## Lpgat1, Lysophosphatidylglycerol acyltransferase 1, Rattus norvegicus [F1LTX8]

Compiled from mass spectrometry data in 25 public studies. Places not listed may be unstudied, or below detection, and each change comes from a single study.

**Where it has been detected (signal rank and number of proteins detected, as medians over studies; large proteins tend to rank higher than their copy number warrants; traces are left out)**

- cerebellar white matter — #1400 of 4900 (1 study)
- cerebellum molecular layer — #1500 of 5100 (1 study)
- frontal cortex — #2200 of 6700 (1 study)
- liver — #1900 of 3700 (5 studies, 1500 to 2200)
- INS-1E cells — #3300 of 10000 (1 study)
- brain — #2500 of 5700 (2 studies, 2000 to 3000)
- hippocampus — #3100 of 8500 (2 studies, 3000 to 3100)
- RCS cells — #2000 of 3400 (1 study)
- kidney tubules — #3200 of 5900 (1 study)
- left ventricle — #3200 of 5400 (1 study)
- kidney — #3900 of 7600 (2 studies, 3000 to 4700)
- INS-1 cells — #3200 of 5000 (1 study)
- cardiomyocytes — #3600 of 5500 (1 study)
- NR8383 cells — #3800 of 6000 (1 study)
- neurointermediate lobe of pituitary — #4200 of 7000 (1 study)
- cultured neuronal cells — #4100 of 6300 (1 study)
- glomerulus — #4300 of 6200 (1 study)
- bone marrow mesenchymal stromal cells — #5000 of 7300 (1 study)

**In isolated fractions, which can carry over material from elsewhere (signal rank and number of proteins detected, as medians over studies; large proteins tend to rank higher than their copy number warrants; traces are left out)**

- liver, microsomes — #640 of 5400 (1 study)
- INS-1E cells, membranes — #1500 of 9300 (1 study)
- brain, synaptic vesicles — #920 of 3200 (1 study)
- frontal cortex, synaptosomes — #1800 of 6700 (1 study)

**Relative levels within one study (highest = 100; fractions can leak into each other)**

- left ventricle 100, right ventricle 47, left atrium 45, right atrium 40
- fractions of INS-1E cells: membranes 100, whole 37, nucleus 15

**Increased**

- angiotumoroids of primary rat breast tumor cells co-cultured with adipose-derived microvascular fragments in low-attachment culture vs spheroids of rat adipose-derived microvascular fragments grown in low-attachment culture; angiotumoroid (tumor cells plus microvascular fragments) vs microvascular fragment spheroid: 1.6-fold (n=4)

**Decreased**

- membrane-enriched fraction of rat L6 myoblast cell line differentiated into myotubes; 7-day myotubes vs undifferentiated myoblasts: 1.3-fold (n=3)

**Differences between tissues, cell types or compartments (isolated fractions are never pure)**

- Rattus norvegicus INS-1E cells; membrane fraction vs total lysate: 2.2-fold higher (n=3)
- Rattus norvegicus INS-1E cells; nucleus vs total lysate: 2.7-fold lower (n=3)
- heart tissue of rats; left atrium vs left ventricle: 2.2-fold lower (n=3)